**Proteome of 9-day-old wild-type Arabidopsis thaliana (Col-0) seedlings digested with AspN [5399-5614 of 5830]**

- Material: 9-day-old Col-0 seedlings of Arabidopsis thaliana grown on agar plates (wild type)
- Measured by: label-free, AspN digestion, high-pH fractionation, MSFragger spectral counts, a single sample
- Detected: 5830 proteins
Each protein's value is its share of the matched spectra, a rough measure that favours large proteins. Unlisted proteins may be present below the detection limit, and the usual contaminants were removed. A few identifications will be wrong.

- CERK1 (Chitin elicitor receptor kinase 1)  20 ppm
- PCNA (Proliferating cellular nuclear antigen 1)  20 ppm
- At1g59520 ((thale cress) hypothetical protein)  20 ppm
- FHA3 (ForkheadAssociated domain 2)  20 ppm
- NUB1 (homolog of human NUB1)  20 ppm
- MYOB2 (Myosin-binding protein 2)  20 ppm
- BIG2 (Brefeldin A-inhibited guanine nucleotide-exchange protein 2)  20 ppm
- rpoA (DNA-directed RNA polymerase subunit alpha)  20 ppm
- At1g06200 (Peptidase S24/S26A/S26B/S26C family protein)  20 ppm
- GLPK (Glycerol kinase)  20 ppm
- At1g61900 (Uncharacterized GPI-anchored protein At1g61900)  20 ppm
- At5g65240 (Probable LRR receptor-like serine/threonine-protein kinase At5g65240)  20 ppm
- At5g09270 ((thale cress) hypothetical protein)  20 ppm
- At1g72480 (Uncharacterized protein At1g72480)  20 ppm
- At1g73170 (P-loop containing nucleoside triphosphate hydrolases superfamily protein)  20 ppm
- PBC2 (Proteasome subunit beta type-3-B)  20 ppm
- At3g51620 (Uncharacterized protein At3g51620)  20 ppm
- INVB (Probable alkaline/neutral invertase B)  15 ppm
- KNL2 (Kinetochore-associated protein KNL-2 homolog)  15 ppm
- FLXL1 (Protein FLX-like 1)  15 ppm
- At4g15930 (Dynein light chain)  15 ppm
- At1g62045 (Uncharacterized protein)  15 ppm
- At5g50170 (C2 and GRAM domain-containing protein At5g50170)  15 ppm
- TAF11 (Transcription initiation factor TFIID subunit 11)  15 ppm
- UGT76C1 (UDP-glycosyltransferase 76C1)  15 ppm
- PI4KG6 (Phosphatidylinositol 4-kinase gamma 6)  15 ppm
- At5g10820 (Probable folate-biopterin transporter 6)  15 ppm
- CYP71B28 (Cytochrome P450 71B28)  15 ppm
- ASI1 (Protein ANTI-SILENCING 1)  15 ppm
- CYP79F2 (Hexahomomethionine N-hydroxylase)  15 ppm
- CML50 (Probable calcium-binding protein CML50)  15 ppm
- UAH (Ureidoglycolate hydrolase)  15 ppm
- RABF2A (Ras-related protein RABF2a)  15 ppm
- NUP205 (Nuclear pore complex protein NUP205)  15 ppm
- GH3.3 (Indole-3-acetic acid-amido synthetase GH3.3)  15 ppm
- At4g28310 (Uncharacterized protein AT4g28310)  15 ppm
- HIPL2 (HIPL2 protein)  15 ppm
- ITPK4 (Inositol 1,3,4-trisphosphate 5/6-kinase 4)  15 ppm
- At1g79160 (GIR1-like zinc ribbon domain-containing protein)  15 ppm
- CDC48C (Cell division control protein 48 homolog C)  15 ppm
- FATA2 (Oleoyl-acyl carrier protein thioesterase 2, chloroplastic)  15 ppm
- MBD4 (Methyl-CpG-binding domain-containing protein 4)  15 ppm
- RBL (Protein RBL)  15 ppm
- MYOB7 (Myosin-binding protein 7)  15 ppm
- CYTB5-B (Cytochrome b5 isoform B)  15 ppm
- At4g15640 (Adenylyl cyclase)  15 ppm
- At4g32350 (Regulator of Vps4 activity in the MVB pathway protein)  15 ppm
- GEBPL (GLABROUS1 enhancer-binding protein-like)  15 ppm
- RPA1A (Replication protein A 70 kDa DNA-binding subunit A)  15 ppm
- MRS2-5 (Magnesium transporter MRS2-5)  15 ppm
- CLV1 (Receptor protein kinase CLAVATA1)  15 ppm
- At3g20370 (TRAF-like family protein)  15 ppm
- NHL39  15 ppm
- UGT72B1 (UDP-glycosyltransferase 72B1)  15 ppm
- At5g44710 (Small ribosomal subunit protein mS33)  15 ppm
- TERC (Thylakoid membrane protein TERC, chloroplastic)  15 ppm
- At4g37100 ((thale cress) hypothetical protein)  15 ppm
- TRFL6 (TRF-like 6)  15 ppm
- At5g02830 (Pentatricopeptide repeat-containing protein At5g02830, chloroplastic)  15 ppm
- IAA26 (Auxin-responsive protein IAA26)  15 ppm
- TRM82 (tRNA modification 82)  15 ppm
- PLIM2A (LIM domain-containing protein PLIM2a)  15 ppm
- NRPB5L1 (DNA-directed RNA polymerase subunit 5-like protein 1)  15 ppm
- At5g65520 (Tetratricopeptide repeat (TPR)-like superfamily protein)  15 ppm
- KIN10A (Kinesin-like protein KIN-10A)  15 ppm
- At4g22190 (Serine/arginine repetitive matrix-like protein)  15 ppm
- VHA-E3 (V-type proton ATPase subunit E3)  15 ppm
- JMJ31 (Lysine-specific demethylase JMJ31)  15 ppm
- At1g60995 (Membralin-like protein At1g60995)  15 ppm
- At5g40190 (RNA ligase/cyclic nucleotide phosphodiesterase family protein)  15 ppm
- IQD21 (Protein IQ-DOMAIN 21)  15 ppm
- RBM7  15 ppm
- FTSH10 (ATP-dependent zinc metalloprotease FTSH 10, mitochondrial)  15 ppm
- ORP1D (Oxysterol-binding protein-related protein 1D)  15 ppm
- PCMP-E27 (Pentatricopeptide repeat-containing protein At3g29230)  15 ppm
- ROPGEF14 (Rop guanine nucleotide exchange factor 14)  15 ppm
- At5g04000 (Uncharacterized protein F8F6_210)  15 ppm
- TCP19 (Transcription factor TCP19)  15 ppm
- At5g10620 (Putative RNA methyltransferase At5g10620)  15 ppm
- At2g29510 (At2g29510)  15 ppm
- At5g48020 (2-oxoglutarate (2OG) and Fe(II)-dependent oxygenase superfamily protein)  15 ppm
- LBO1 (Protein LATERAL BRANCHING OXIDOREDUCTASE 1)  15 ppm
- PAO4 (Probable polyamine oxidase 4)  15 ppm
- At5g52410 (Oxidoreductase/transition metal ion-binding protein)  15 ppm
- At4g19530 (Probable disease resistance protein At4g19530)  15 ppm
- At3g46100 (Histidine--tRNA ligase, chloroplastic/mitochondrial)  15 ppm
- CHY1 (3-hydroxyisobutyryl-CoA hydrolase 1)  15 ppm
- RH31 (DEAD-box ATP-dependent RNA helicase 31)  15 ppm
- KOC1 (Protein KINASE OF THE OUTER CHLOROPLAST MEMBRANE 1)  15 ppm
- At2g43990 (GPI-anchored adhesin-like protein)  15 ppm
- At3g55350 (Protein ALP1-like)  15 ppm
- CYP71B35 (Cytochrome P450 71B35)  15 ppm
- At5g58730 (Inositol 3-kinase)  15 ppm
- MNS4 (Alpha-mannosidase I MNS4)  15 ppm
- APY1 (Apyrase 1)  15 ppm
- At5g37340 (Uncharacterized protein At5g37340)  15 ppm
- KIN14R (Kinesin-like protein KIN-14R)  15 ppm
- LCAT3 (Phospholipase A(1) LCAT3)  15 ppm
- CSLA2 (Glucomannan 4-beta-mannosyltransferase 2)  15 ppm
- At5g58770 (Dehydrodolichyl diphosphate synthase 2)  15 ppm
- At3g56210 (ARM repeat superfamily protein)  15 ppm
- PP16-1 (16 kDa phloem protein 1)  15 ppm
- At1g30630 (Coatomer subunit epsilon-1)  15 ppm
- At1g10490 (RNA cytidine acetyltransferase 1)  15 ppm
- At5g12240 (Uncharacterized protein)  15 ppm
- ALB3L3 (ALBINO3-like protein 3, mitochondrial)  15 ppm
- CuAO (Copper Amine Oxidase)  15 ppm
- SGF29A (SAGA-associated factor 29 homolog A)  15 ppm
- At2g44820 ((thale cress) hypothetical protein)  15 ppm
- At4g02425 (LYR motif protein)  15 ppm
- At1g20240 (SWI-SNF-related chromatin binding protein)  15 ppm
- FEN1 (Flap endonuclease 1)  15 ppm
- At5g44480 (Putative UDP-arabinose 4-epimerase 4)  15 ppm
- SNRNP59 (U11/U12 small nuclear ribonucleoprotein 59 kDa protein)  15 ppm
- UGT71C2 (UDP-glycosyltransferase 71C2)  15 ppm
- At5g63700 (Uncharacterized protein)  15 ppm
- SUVH9 (Histone-lysine N-methyltransferase family member SUVH9)  15 ppm
- IDM1 (Increased DNA methylation 1)  15 ppm
- PBL27 (Serine/threonine-protein kinase PBL27)  15 ppm
- At2g26470 (Uncharacterized protein At2g26470)  15 ppm
- NFYC1 (Nuclear transcription factor Y subunit C-1)  15 ppm
- ENF2 (ENLARGED FIL EXPRESSION DOMAIN 2)  15 ppm
- At3g50270 (HXXXD-type acyl-transferase family protein)  15 ppm
- LCAT4 (Lecithin-cholesterol acyltransferase-like 4)  15 ppm
- At5g08630 (Uncharacterized protein At5g08630)  15 ppm
- At4g23895 (AT4G23895 protein)  15 ppm
- KIN7D (Kinesin-like protein KIN-7D, mitochondrial)  15 ppm
- XYL2 (Putative alpha-xylosidase 2)  15 ppm
- TRM15 (TON1 Recruiting Motif 15)  15 ppm
- At1g70190 (F20P5.9 protein)  15 ppm
- At3g47570 (Probable LRR receptor-like serine/threonine-protein kinase At3g47570)  15 ppm
- At2g14910 (MAR-binding filament-like protein)  15 ppm
- TFCD (Tubulin-folding cofactor D)  15 ppm
- NDR4 (nuclear Dbf2-related 4)  15 ppm
- ATR3 (NADPH-dependent diflavin oxidoreductase 1)  15 ppm
- EML2 (Protein EMSY-LIKE 2)  15 ppm
- At4g29890 (Choline monooxygenase, chloroplastic)  15 ppm
- POT7 (Potassium transporter 7)  15 ppm
- AEE9 (Probable acyl-activating enzyme 9)  15 ppm
- At5g11330 (FAD-binding domain-containing protein)  15 ppm
- QCT (Glutaminyl-peptide cyclotransferase)  15 ppm
- MAP65-3 (65-kDa microtubule-associated protein 3)  15 ppm
- At1g07560 (Probable LRR receptor-like serine/threonine-protein kinase At1g07560)  15 ppm
- At5g39970 (Glucose/Sorbosone dehydrogenase domain-containing protein)  15 ppm
- EAF1B (Chromatin modification-related protein EAF1 B)  15 ppm
- ARASP2 (Probable membrane metalloprotease ARASP2, chloroplastic)  15 ppm
- At1g62010 (Mitochondrial transcription termination factor family protein)  15 ppm
- AFB3 (Protein AUXIN SIGNALING F-BOX 3)  15 ppm
- CPK23 (Calcium-dependent protein kinase 23)  15 ppm
- TCP2 (Transcription factor TCP2)  15 ppm
- At1g63810 (Nucleolar protein)  15 ppm
- ACLB-2 (ATP-citrate synthase beta chain protein 2)  15 ppm
- NOC3 (Nucleolar complex-associated protein 3)  15 ppm
- ABCC10 (ABC transporter C family member 10)  15 ppm
- At3g24820 (At3g24820)  15 ppm
- At1g79640 (Protein kinase superfamily protein)  15 ppm
- At2g03667 (Asparagine synthase family protein)  15 ppm
- MCU2 (Calcium uniporter protein 2, mitochondrial)  15 ppm
- At2g19160 (Core-2/I-branching beta-1,6-N-acetylglucosaminyltransferase family protein)  15 ppm
- At5g53330 ((thale cress) hypothetical protein)  15 ppm
- At2g41550 (Rho termination factor)  15 ppm
- ALMT9 (Aluminum-activated malate transporter 9)  15 ppm
- ZIN (HopZ1a Interactor 1)  15 ppm
- At5g52380 (CCHC-type domain-containing protein)  15 ppm
- At1g45110 (Tetrapyrrole methylase domain-containing protein)  15 ppm
- TAR2 (Tryptophan aminotransferase-related protein 2)  15 ppm
- AHL8 (AT-hook motif nuclear-localized protein 8)  15 ppm
- PXC1 (Leucine-rich repeat receptor-like protein kinase PXC1)  15 ppm
- At1g04800 (At1g04800)  15 ppm
- NHL6 (NDR1/HIN1-like protein 6)  15 ppm
- LCD (L-cysteine desulfhydrase)  15 ppm
- At3g62220 (Protein kinase superfamily protein)  15 ppm
- KTN80.4 (Katanin p80 WD40 repeat-containing subunit B1 homolog KTN80.4)  15 ppm
- ABR (ABA-response protein)  15 ppm
- PTAC17 (plastid transcriptionally active 17)  15 ppm
- BHLH122 (Transcription factor bHLH122)  15 ppm
- At1g65120 (Ubiquitin carboxyl-terminal hydrolase-related protein)  15 ppm
- At4g00755 (F-box protein At4g00755)  15 ppm
- At1g17410 (Probable nucleoside diphosphate kinase 5)  15 ppm
- ASIL2 (Trihelix transcription factor ASIL2)  15 ppm
- XI-1 (Myosin-5)  15 ppm
- PER61 (Probable peroxidase 61)  15 ppm
- AHA1 (ATPase 1, plasma membrane-type)  15 ppm
- At5g52010 (C2H2-type domain-containing protein)  15 ppm
- DEG15 (Glyoxysomal processing protease, glyoxysomal)  15 ppm
- PS1 (FHA domain-containing protein PS1)  15 ppm
- DGD1 (Digalactosyldiacylglycerol synthase 1, chloroplastic)  15 ppm
- At1g36730 (Probable eukaryotic translation initiation factor 5-1)  15 ppm
- EBS7 (ethyl methanesulfonate-mutagenized brassinosteroid- insensitive 1 suppressor 7)  15 ppm
- CID10 (Polyadenylate-binding protein-interacting protein 10)  15 ppm
- RER6 (Protein RETICULATA-RELATED 6, chloroplastic)  15 ppm
- DHDPS1 (4-hydroxy-tetrahydrodipicolinate synthase 1, chloroplastic)  15 ppm
- DAAR2 (D-amino acid racemase2)  15 ppm
- SYP123 (Syntaxin-123)  15 ppm
- At4g24290 (MACPF domain-containing protein At4g24290)  15 ppm
- ACBP2 (Acyl-CoA-binding domain-containing protein 2)  15 ppm
- At4g33940 (RING-type domain-containing protein)  15 ppm
- At4g34215 (Probable carbohydrate esterase At4g34215)  15 ppm
- HCF164 (Thioredoxin-like protein HCF164, chloroplastic)  15 ppm
- JOX2 (Jasmonate-induced oxygenase 2)  15 ppm
- RPI1 (Probable ribose-5-phosphate isomerase 1)  15 ppm
- NLE1 (Notchless protein homolog)  15 ppm
- APUM6 (Pumilio homolog 6, chloroplastic)  15 ppm
- WIP2 (WPP domain-interacting protein 2)  15 ppm
- BPP1 (Basic Proline-rich Protein 1)  15 ppm
- At3g03790 (Ankyrin repeat family protein / regulator of chromosome condensation (RCC1) family protein)  15 ppm
- At5g10110 (DNA-directed RNA polymerase subunit beta)  15 ppm
- OBAP2C (Oil body-associated protein 2C)  15 ppm
- LACS8 (Long chain acyl-CoA synthetase 8)  15 ppm
- At1g14340 ((thale cress) hypothetical protein)  15 ppm
- VOZ1 (Transcription factor VOZ1)  15 ppm
- TUBA1 (Tubulin alpha-1 chain)  15 ppm
- APO1 (APO protein 1, chloroplastic)  15 ppm
- MEI1 (meiosis defective 1)  15 ppm
- OTP51 (Pentatricopeptide repeat-containing protein At2g15820, chloroplastic)  15 ppm
- PER25 (Peroxidase 25)  15 ppm